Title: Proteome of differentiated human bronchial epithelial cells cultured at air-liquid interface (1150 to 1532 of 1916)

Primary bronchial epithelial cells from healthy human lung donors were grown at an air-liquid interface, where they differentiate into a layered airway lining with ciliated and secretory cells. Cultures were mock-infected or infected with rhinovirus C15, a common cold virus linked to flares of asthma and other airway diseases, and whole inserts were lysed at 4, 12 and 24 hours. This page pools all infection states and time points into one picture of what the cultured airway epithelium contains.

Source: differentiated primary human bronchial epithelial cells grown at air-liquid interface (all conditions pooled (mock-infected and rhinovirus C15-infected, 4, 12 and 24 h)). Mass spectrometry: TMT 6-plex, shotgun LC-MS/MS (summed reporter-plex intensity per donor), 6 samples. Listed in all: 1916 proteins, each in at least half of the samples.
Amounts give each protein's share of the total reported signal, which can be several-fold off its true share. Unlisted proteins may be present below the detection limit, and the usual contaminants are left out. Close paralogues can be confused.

gene,abundance (ppm)
ACOT1/ACOT2,63
BDH1,62
ARF6,62
CHMP4B,62
PDCD4,62
NOLC1,62
SF3A1,62
EIF2S3B/EIF2S3,62
CLTB,62
TLN1,62
CTSZ,61
MSLN,61
MICOS13,61
TBCB,61
FAM98B,61
BUB3,61
PDZD11,61
TMEM109,60
HACD3,60
CD44,60
NUP93,59
CARS1,59
TXN2,59
CHCHD3,59
EIF3L,58
LZIC,58
PRPS1,58
GSTM2,58
MVK,58
HARS1,57
SFXN1,57
PSMD4,57
NME3,57
SYPL1,57
TP53I3,57
DPYSL3,57
LMO7,57
NAE1,56
ESRP1/ESRP2,56
ZNF207,56
ETHE1,56
BCCIP,56
PFDN2,55
ATP5PF,55
SKIC8,55
PRKCD,55
PPT1,55
SSR1,55
EPCAM,55
LLGL2,55
CASK,55
ETFB,55
MECP2,55
EIF3E,55
NDUFA6,54
PLEKHA5,54
LHPP,54
FKBP1A,54
KYAT3,54
IFT22,54
SCPEP1,53
CFAP298,53
DLG1,53
RNASET2,53
SHMT2,53
ETFA,53
GGCT,53
MAGOH/MAGOHB,53
ARFIP1,53
PPIF,53
PDAP1,53
ADAR,53
PPP1R7,52
SGPL1,52
ALDH5A1,52
PTMS,52
LMAN1,52
PPCS,52
CFAP126,52
COPS6,52
GLUL,52
SART3,52
CFAP77,52
TMEM33,51
SEC23IP,51
DPCD,51
RAB14,51
ANP32E,51
VAT1,51
SLC25A12,51
ATP5F1D,51
MBOAT7,51
ARPC1B,51
GMPR2,51
SACM1L,50
UBXN4,50
CRYZ,50
KRAS/NRAS/HRAS,50
FCGBP,50
EML4,49
FBL,49
S100A13,49
FLOT1,49
FMC1/LUC7L2,49
G3BP2,49
ECHDC1,49
ACOT13,49
NMT1,48
WDR54,48
FLOT2,48
THOP1,48
CHD9NB,48
DHRS7B,48
PSMB7,47
GBE1,47
NDUFB10,47
NDUFB4,47
SNRNP40,47
NDUFA2,47
ACSL3,47
FKBP4,47
TPPP,47
AFG3L2,47
IFT52,47
CORO7,46
XRN2,46
TOMM70,46
RPL37A,46
ACY1,46
SRSF9,46
IFT81,46
ALAD,45
EIF3H,45
GCN1,45
CCS,45
MCCC1,45
HMGN1,45
MTPN,45
SNX6,45
UBTF,44
TPD52,44
DYNC1LI2,44
EDF1,44
SUMF2,44
HSPBP1,44
DNPEP,44
ACAA1,44
EIF3I,43
ACYP1,43
TXNL1,43
IST1,43
MT1X/MT1G/MT2A/…,43
CUL3,43
UFL1,43
PHF5A,43
PRKACA/PRKACB,43
TFAM,43
DYNLRB1/DYNLRB2,43
TSN,43
DDX46,43
PFDN5,43
ERGIC1,42
ENOPH1,42
DNAL4,42
CBX5,42
TOMM34,42
MAP2K2/MAP2K1,42
LSM3,42
CDV3,42
EIF3F,42
FMO5,42
SLC27A1,42
ATP5ME,42
SEC22B,41
NDUFA10,41
MBNL1/MBNL2,41
TES,41
PABPC4,41
APOO,41
TRAF3IP1,40
PCYT2,40
RANBP2,40
CSNK2B,40
ABI1,40
VPS25,40
SURF4,40
GPNMB,40
IDI1,40
GBA1,40
ITGB4,40
COPS4,39
RBM8A,39
PRPSAP2,39
TEKT4,39
NIBAN1,39
POF1B,39
IFT80,39
TFG,39
COPG2,39
CHID1,38
SARNP,38
COX6C,38
GMDS,38
ABAT,38
AGPS,38
NUDT2,38
COPZ1,38
NPLOC4,38
THUMPD1,38
LUC7L3,38
DNAJC8,37
FIP1L1,37
DNAAF5,37
CFAP45,37
HDAC1,37
GNAS,37
TRADD,37
SLC44A4,37
NAXD,37
NOP58,37
STX7,37
SERPINF1,37
ARF5,36
CDK5RAP3,36
ALDH18A1,36
CYP2S1,36
CD47,36
AK7,36
RSPH3,36
PITPNA,36
FXR1,36
GNAI3,35
ATP2B4,35
GSTZ1,35
RSL1D1,35
ENSA,35
AGK,35
WASF2,35
ISOC1,35
CCDC181,35
RBM4/RBM4B,35
UBE2M,35
RBM47,35
CCDC13,35
HSD17B8,34
ACTR2,34
SSRP1,34
RAB5B,34
GNPDA1,34
UBLCP1,34
MMS19,34
PROM1,34
CHMP1B,34
PSMD9,34
PPP2R5C/PPP2R5D,34
AP3D1,34
RAB1B/RAB1C,34
TUBB2A,34
PSMB5,34
HAGH,33
RCN1,33
TMEM205,33
AK8,33
POTEE/POTEF/POTEI/…,33
UAP1,33
SYAP1,33
AGFG1,33
PSMB10,33
ERAP1,32
ROPN1L,32
RBM25,32
VARS1,32
TOR1AIP1,32
ZC2HC1A,32
CRYM,32
ETF1,32
PLEKHS1,32
PTER,32
LSM6,32
DERA,32
DGLUCY,32
ACSS1,31
TMED9,31
CLMN,31
MRE11,31
PRR15,31
DPYSL2,31
CAP2,31
PAK1,31
OPA1,31
NDUFS6,31
GPS1,31
ARL1,31
ARSA,31
CYB5B,30
PACSIN2/PACSIN1,30
SLC1A5,30
LAMTOR1,30
RAB5A,30
OCIAD2,30
LONP1,30
NPEPL1,30
SMARCA2/SMARCA4,30
NAA15,30
FAH,30
HSDL2,30
SPART/VPS72,30
IFT25,29
IL18,29
SPATA6,29
NUP62,29
NDUFA5,29
TXNDC12,29
ERLIN1,29
METAP2,29
TIMM13,29
SLIRP,29
RSPH14,29
CRYL1,29
SEPTIN11,29
PSMB8,29
MAP4,29
PPIL1,28
RAB25,28
SNX2,28
JPT1,28
ZMPSTE24,28
UBA3,28
WDR19,28
KLC4,28
TMED4,28
PTRHD1,28
PNN,28
ARMT1,27
LEMD2,27
ODAD1,27
ASB9,27
SH3GLB1,27
ADD1,27
PGAM5,27
CD46,27
FAM120A,27
RABL6,27
GOLM1,27
COASY,27
CHMP2A,27
PRPF31,27
CKAP5,27
CMBL,27
GFM2,27
ENAH,27
MESD,27
KIF21A,27
GK2,27
COPS3,27
IFT46,26
SFXN3,26
DGKA,26
PKP2,26
DNAJC3,26
NFKB1,26
MAGED2,26
MCU,26
DYNLT4,26
GLRX3,26
PSMD10,26
ADSL,25
PDCD10,25
DNAI2,25
PRPSAP1,25
NDUFB1,25
HPRT1,25
UGGT1,25
EGFR,25
MAVS,25
FAM3D,25
ITPA,25
STAT1,25
IFT122,24
SEC61A1,24
TNKS1BP1,24
NAPA,24
POC1B,24